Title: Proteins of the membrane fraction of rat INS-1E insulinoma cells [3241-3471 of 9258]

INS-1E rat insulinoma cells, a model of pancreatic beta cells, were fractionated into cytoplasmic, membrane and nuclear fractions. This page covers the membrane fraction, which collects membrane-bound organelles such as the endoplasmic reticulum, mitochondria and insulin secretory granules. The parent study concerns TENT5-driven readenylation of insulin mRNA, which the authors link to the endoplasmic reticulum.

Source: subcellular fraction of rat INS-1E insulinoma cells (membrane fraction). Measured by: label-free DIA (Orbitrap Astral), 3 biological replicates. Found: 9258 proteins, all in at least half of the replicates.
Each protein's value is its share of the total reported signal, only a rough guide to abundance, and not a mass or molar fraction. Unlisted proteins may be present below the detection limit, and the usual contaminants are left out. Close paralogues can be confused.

3241. Cep152, Centrosomal protein 152; 28 ppm
3242. Hbs1l, HBS1-like protein; 28 ppm
3243. Mcrs1, Microspherule protein 1; 28 ppm
3244. Zfp37, Zinc finger protein 37; 28 ppm
3245. Higd2a, HIG1 hypoxia inducible domain family, member 2A; 28 ppm
3246. Pnpla8, Calcium-independent phospholipase A2-gamma; 28 ppm
3247. St14, Suppressor of tumorigenicity 14 protein homolog; 28 ppm
3248. Pwp1, PWP1 homolog, endonuclein; 28 ppm
3249. Clec16a, C-type lectin domain containing 16A; 28 ppm
3250. Atp9b, Probable phospholipid-transporting ATPase IIB; 28 ppm
3251. Orc2, Origin recognition complex subunit 2; 28 ppm
3252. Dynlt1, Dynein light chain Tctex-type 1; 28 ppm
3253. Mettl16, U6 small nuclear RNA (adenine-(43)-N(6))-methyltransferase; 28 ppm
3254. Dmac2, Distal membrane-arm assembly complex protein 2; 28 ppm
3255. Gcsh, Glycine cleavage system H protein, mitochondrial; 28 ppm
3256. Clp1, Polyribonucleotide 5'-hydroxyl-kinase Clp1; 28 ppm
3257. Shank2, SH3 and multiple ankyrin repeat domains 2; 28 ppm
3258. C17h5orf24, Similar to human chromosome 5 open reading frame 24; 28 ppm
3259. Reep4, Receptor expression-enhancing protein 4; 28 ppm
3260. Slc39a6, Zinc transporter ZIP6; 28 ppm
3261. Kdm6a, [histone H3]-trimethyl-L-lysine(27) demethylase; 28 ppm
3262. Septin8, Septin; 28 ppm
3263. Shprh, SNF2 histone linker PHD RING helicase; 28 ppm
3264. Pogz, Pogo transposable element with ZNF domain; 28 ppm
3265. Bysl, Bystin; 28 ppm
3266. Wdr36, WD repeat domain 36; 28 ppm
3267. Ccdc90b, Coiled-coil domain-containing protein 90B, mitochondrial; 28 ppm
3268. Trip4, Thyroid hormone receptor interactor 4; 28 ppm
3269. Smim7, Small integral membrane protein 7; 28 ppm
3270. Glipr2, Golgi-associated plant pathogenesis-related protein 1; 28 ppm
3271. Irgm, Immunity-related GTPase family M protein; 28 ppm
3272. Fam210a, Protein FAM210A; 28 ppm
3273. Vamp4, Vesicle-associated membrane protein 4; 28 ppm
3274. Phf8, Histone lysine demethylase PHF8; 28 ppm
3275. Pcm1, Pericentriolar material 1; 28 ppm
3276. Ggnbp2, Gametogenetin-binding protein 2; 28 ppm
3277. Ampd2, AMP deaminase 2; 28 ppm
3278. Bbx, BBX high mobility group box domain containing; 28 ppm
3279. Slc39a14, Metal cation symporter ZIP14; 28 ppm
3280. Paip1, Polyadenylate-binding protein-interacting protein 1; 28 ppm
3281. Morc3, MORC family CW-type zinc finger 3; 28 ppm
3282. Upf3b, UPF3B, regulator of nonsense mediated mRNA decay; 28 ppm
3283. Psmb7, Proteasome subunit beta type-7; 28 ppm
3284. Lbr, Delta(14)-sterol reductase LBR; 28 ppm
3285. Snx12, Sorting nexin 12; 28 ppm
3286. Cntnap4, Contactin associated protein family member 4; 28 ppm
3287. Slc25a2, Transcription initiation factor TFIID subunit 7; 28 ppm
3288. Ahsa2, Activator of HSP90 ATPase homolog 2; 28 ppm
3289. Rbbp6, RB binding protein 6, ubiquitin ligase; 28 ppm
3290. Mtx3, Metaxin; 28 ppm
3291. Usp43, ubiquitinyl hydrolase 1; 28 ppm
3292. Dhx37, DEAH-box helicase 37; 28 ppm
3293. Eif2b2, Translation initiation factor eIF2B subunit beta; 28 ppm
3294. Slc22a15, Solute carrier family 22, member 15; 28 ppm
3295. Lmf1, Lipase maturation factor; 28 ppm
3296. Tpd52, Tumor protein D52; 28 ppm
3297. Tmem41b, Transmembrane protein 41B; 28 ppm
3298. Actg2, Actin, gamma-enteric smooth muscle; 28 ppm
3299. Mospd3, Motile sperm domain-containing protein 3; 28 ppm
3300. Epm2aip1, EPM2A interacting protein 1; 27 ppm
3301. Eif1ax, Eukaryotic translation initiation factor 4C; 27 ppm
3302. Ufc1, Ubiquitin-fold modifier-conjugating enzyme 1; 27 ppm
3303. Chd1l, Chromodomain helicase DNA binding protein 1-like; 27 ppm
3304. Phf3, PHD finger protein 3; 27 ppm
3305. Septin5, Septin-5; 27 ppm
3306. Tmem160, Transmembrane protein 160; 27 ppm
3307. Usf2, Upstream stimulatory factor 2; 27 ppm
3308. Kbtbd7, Kelch repeat and BTB domain containing 7; 27 ppm
3309. Brd8, Bromodomain-containing protein 8; 27 ppm
3310. Nrf1, Nuclear respiratory factor 1; 27 ppm
3311. Pex14, Peroxisomal membrane protein PEX14; 27 ppm
3312. Ercc3, General transcription and DNA repair factor IIH helicase/translocase subunit XPB; 27 ppm
3313. Nsfl1c, NSFL1 cofactor p47; 27 ppm
3314. Cenpq, Centromere protein Q; 27 ppm
3315. Fnbp4, Formin binding protein 4; 27 ppm
3316. Gtf2e2, Transcription initiation factor IIE subunit beta; 27 ppm
3317. Hsd17b7, 3-keto-steroid reductase/17-beta-hydroxysteroid dehydrogenase 7; 27 ppm
3318. Psmd5, 26S proteasome non-ATPase regulatory subunit 5; 27 ppm
3319. Ngly1, Peptide-N(4)-(N-acetyl-beta-glucosaminyl)asparagine amidase; 27 ppm
3320. Npy, Pro-neuropeptide Y; 27 ppm
3321. Nfasc, Neurofascin; 27 ppm
3322. Snw1, SNW domain-containing protein 1; 27 ppm
3323. Afg3l1, AFG3 (ATPase family gene 3)-like 1; 27 ppm
3324. Eif2b5, Translation initiation factor eIF2B subunit epsilon; 27 ppm
3325. Rexo4, RNA exonuclease 4; 27 ppm
3326. Xrcc5, X-ray repair cross complementing 5; 27 ppm
3327. Eri3, ERI1 exoribonuclease family member 3; 27 ppm
3328. Hsph1, Heat shock protein 105 kDa; 27 ppm
3329. Pes1, Pescadillo homolog; 27 ppm
3330. Sdr39u1, Short chain dehydrogenase/reductase family 39U, member 1; 27 ppm
3331. Asxl2, ASXL transcriptional regulator 2; 27 ppm
3332. Acp6, Acid phosphatase 6, lysophosphatidic; 27 ppm
3333. Dhcr24, Delta(24)-sterol reductase; 27 ppm
3334. Ube3c, Ubiquitin-protein ligase E3C; 27 ppm
3335. Dnajc7, DnaJ homolog subfamily C member 7; 27 ppm
3336. Git1, ARF GTPase-activating protein GIT1; 27 ppm
3337. Slc41a3, Solute carrier family 41 member; 27 ppm
3338. Kif20a, Kinesin-like protein; 27 ppm
3339. Sgsm3, Small G protein signaling modulator 3; 27 ppm
3340. Washc3, WASH complex subunit 3; 27 ppm
3341. AABR07046707.1, Double-stranded RNA-binding protein Staufen homolog 2; 27 ppm
3342. Tut4, RNA uridylyltransferase; 27 ppm
3343. Exosc10, Exosome complex component 10; 27 ppm
3344. Gtf2h3, General transcription factor IIH subunit 3; 27 ppm
3345. Cmtm8, CKLF-like MARVEL transmembrane domain containing 8; 27 ppm
3346. Nemf, Ribosome quality control complex subunit NEMF; 27 ppm
3347. Tex264, Testis expressed 264; 27 ppm
3348. Enpp4, bis(5'-adenosyl)-triphosphatase; 27 ppm
3349. Cse1l, Exportin-2; 27 ppm
3350. Idua, Alpha-L-iduronidase; 27 ppm
3351. Pmm2, Phosphomannomutase; 27 ppm
3352. Tubgcp3, Tubulin gamma complex component 3; 27 ppm
3353. Strn4, Striatin 4; 27 ppm
3354. Med26, Mediator of RNA polymerase II transcription subunit 26; 27 ppm
3355. Hgs, Hepatocyte growth factor-regulated tyrosine kinase substrate; 27 ppm
3356. Krr1, KRR1 small subunit processome component; 27 ppm
3357. St3gal3, CMP-N-acetylneuraminate-beta-1,4-galactoside alpha-2,3-sialyltransferase; 27 ppm
3358. Nrsn1, Neurensin 1; 27 ppm
3359. Nhlrc3, NHL repeat containing 3; 27 ppm
3360. Gtf3c6, General transcription factor 3C subunit 6; 27 ppm
3361. Fam32a, Protein FAM32A; 27 ppm
3362. Bcor, BCL6 co-repressor; 27 ppm
3363. Ppil2, Peptidylprolyl isomerase like 2; 27 ppm
3364. Arvcf, ARVCF, delta catenin family member; 27 ppm
3365. Bak1, Bcl-2 homologous antagonist/killer; 27 ppm
3366. Dnaaf10, Dynein axonemal assembly factor 10; 26 ppm
3367. Cul1, Cullin 1; 26 ppm
3368. Mfge8, Lactadherin; 26 ppm
3369. Pick1, PRKCA-binding protein; 26 ppm
3370. Slc35a5, Solute carrier family 35, member A5; 26 ppm
3371. Cox7a2l, Cytochrome c oxidase subunit 7A2-like, mitochondrial; 26 ppm
3372. Nol10, Nucleolar protein 10; 26 ppm
3373. Epb41, Protein 4.1; 26 ppm
3374. Taco1, Translational activator of cytochrome c oxidase 1; 26 ppm
3375. Palm, Paralemmin-1; 26 ppm
3376. Ppp2r5c, Serine/threonine-protein phosphatase 2A 56 kDa regulatory subunit; 26 ppm
3377. Akap1, A-kinase anchoring protein 1; 26 ppm
3378. Golph3l, Golgi phosphoprotein 3-like; 26 ppm
3379. Selenoi, Selenoprotein I; 26 ppm
3380. Itsn1, Intersectin-1; 26 ppm
3381. Epn1, Epsin 1; 26 ppm
3382. Knop1, Lysine-rich nucleolar protein 1; 26 ppm
3383. Dhx58, RNA helicase; 26 ppm
3384. Grb7, Growth factor receptor-bound protein 7; 26 ppm
3385. Ddx51, ATP-dependent RNA helicase; 26 ppm
3386. Dnajc17, DnaJ homolog subfamily C member 17; 26 ppm
3387. Hltf, Helicase-like transcription factor; 26 ppm
3388. Ddx24, ATP-dependent RNA helicase; 26 ppm
3389. Lrwd1, Leucine-rich repeat and WD repeat-containing protein 1; 26 ppm
3390. Vangl2, Vang-like protein 2; 26 ppm
3391. Trmt112, Multifunctional methyltransferase subunit TRM112-like protein; 26 ppm
3392. Rab27a, Ras-related protein Rab-27A; 26 ppm
3393. Mau2, MAU2 chromatid cohesion factor homolog; 26 ppm
3394. Plxna1, Plexin-A1; 26 ppm
3395. Tfg, Trafficking from ER to golgi regulator; 26 ppm
3396. Hgfac, Hepatocyte growth factor activator serine protease; 26 ppm
3397. Brix1, Ribosome biogenesis protein BRX1 homolog; 26 ppm
3398. Akap17a, A-kinase anchoring protein 17A; 26 ppm
3399. Cwc15, Spliceosome-associated protein CWC15 homolog; 26 ppm
3400. Mgst3, Microsomal glutathione S-transferase 3; 26 ppm
3401. Sfswap, Splicing factor, suppressor of white-apricot homolog; 26 ppm
3402. Trappc12, Trafficking protein particle complex subunit 12; 26 ppm
3403. Zhx2, Zinc fingers and homeoboxes protein 2; 26 ppm
3404. Flnb, Filamin B; 26 ppm
3405. Bcap29, B-cell receptor-associated protein; 26 ppm
3406. Tmem41a, Transmembrane protein 41a; 26 ppm
3407. Rab36, RAB36, member RAS oncogene family; 26 ppm
3408. Atp5pf, ATP synthase peripheral stalk subunit F6, mitochondrial; 26 ppm
3409. Actr10, Actin related protein 10; 26 ppm
3410. Trmt2a, tRNA (uracil-5-)-methyltransferase homolog A; 26 ppm
3411. Ntrk1, High affinity nerve growth factor receptor; 26 ppm
3412. Rhbdd2, Rhomboid domain containing 2; 26 ppm
3413. Cog6, Conserved oligomeric Golgi complex subunit 6; 26 ppm
3414. Kri1, Protein KRI1 homolog; 26 ppm
3415. Abcg1, ATP binding cassette subfamily G member 1; 26 ppm
3416. Rab11fip3, Rab11 family-interacting protein 3; 26 ppm
3417. Sec31a, Protein transport protein Sec31A; 26 ppm
3418. Snrpf, Small nuclear ribonucleoprotein F; 26 ppm
3419. Hirip3, HIRA interacting protein 3; 26 ppm
3420. Mlycd, Malonyl-CoA decarboxylase, mitochondrial; 25 ppm
3421. Akap9, A-kinase anchoring protein 9; 25 ppm
3422. Gata6, Transcription factor GATA-6; 25 ppm
3423. Numb, Protein numb homolog; 25 ppm
3424. P2rx4, P2X purinoceptor 4; 25 ppm
3425. Dip2b, Disco-interacting protein 2 homolog B; 25 ppm
3426. Polr2h, DNA-directed RNA polymerases I, II, and III subunit RPABC3; 25 ppm
3427. Bcs1l, Mitochondrial chaperone BCS1; 25 ppm
3428. Prpsap2, Phosphoribosyl pyrophosphate synthase-associated protein 2; 25 ppm
3429. Eefsec, Selenocysteine-specific elongation factor; 25 ppm
3430. Bap1, Ubiquitin carboxyl-terminal hydrolase BAP1; 25 ppm
3431. Il6st, Interleukin-6 receptor subunit beta; 25 ppm
3432. Tmem107, Transmembrane protein 107; 25 ppm
3433. Efnb1, Ephrin-B1; 25 ppm
3434. Srek1ip1, SREK1-interacting protein 1; 25 ppm
3435. Usp48, Ubiquitin carboxyl-terminal hydrolase 48; 25 ppm
3436. Sptb, Spectrin beta chain; 25 ppm
3437. Sec13, Protein SEC13 homolog; 25 ppm
3438. Nup210, Nuclear pore membrane glycoprotein 210; 25 ppm
3439. Fam185a, Family with sequence similarity 185, member A; 25 ppm
3440. Bcas3, BCAS3 microtubule associated cell migration factor; 25 ppm
3441. Cplx2, Complexin-2; 25 ppm
3442. Ppie, peptidylprolyl isomerase; 25 ppm
3443. Tstd3, Thiosulfate sulfurtransferase like domain containing 3; 25 ppm
3444. Med4, Mediator of RNA polymerase II transcription subunit 4; 25 ppm
3445. Dhx36, ATP-dependent DNA/RNA helicase DHX36; 25 ppm
3446. Mtg1, Mitochondrial GTPase 1; 25 ppm
3447. Dcp1a, 5'-(N(7)-methylguanosine 5'-triphospho)-[mRNA] hydrolase; 25 ppm
3448. Prps1l1, ribose-phosphate diphosphokinase; 25 ppm
3449. Mtif3, Translation initiation factor IF-3, mitochondrial; 25 ppm
3450. Slc9a8, Sodium/hydrogen exchanger; 25 ppm
3451. Numbl, Numb-like protein; 25 ppm
3452. Glp1r, Glucagon-like peptide 1 receptor; 25 ppm
3453. H3f3a-ps3, H3.3 histone A, pseudogene 3; 25 ppm
3454. Tfdp1, Transcription factor; 25 ppm
3455. Naa35, N-alpha-acetyltransferase 35, NatC auxiliary subunit; 25 ppm
3456. Stxbp5l, Syntaxin binding protein 5L; 25 ppm
3457. Rad23b, UV excision repair protein RAD23 homolog B; 25 ppm
3458. Slc11a2, Natural resistance-associated macrophage protein 2; 25 ppm
3459. Atp2b4, Plasma membrane calcium-transporting ATPase 4; 25 ppm
3460. Mrpl51, Large ribosomal subunit protein mL51; 25 ppm
3461. Slc12a2, Solute carrier family 12 member 2; 25 ppm
3462. Arl6ip4, ADP-ribosylation factor-like protein 6-interacting protein 4; 25 ppm
3463. Zfp598, RING-type E3 ubiquitin transferase; 25 ppm
3464. Srfbp1, Serum response factor-binding protein 1; 25 ppm
3465. Rcc1l, RCC1-like G exchanging factor-like protein; 25 ppm
3466. Sec61a2, SEC61 translocon subunit alpha 2; 25 ppm
3467. Mipep, Mitochondrial intermediate peptidase; 25 ppm
3468. Lamb1, Laminin subunit beta-1; 25 ppm
3469. Lamtor3, Ragulator complex protein LAMTOR3; 25 ppm
3470. Slc35b4, Solute carrier family 35 member B4; 25 ppm
3471. Fam193b, Family with sequence similarity 193, member B; 25 ppm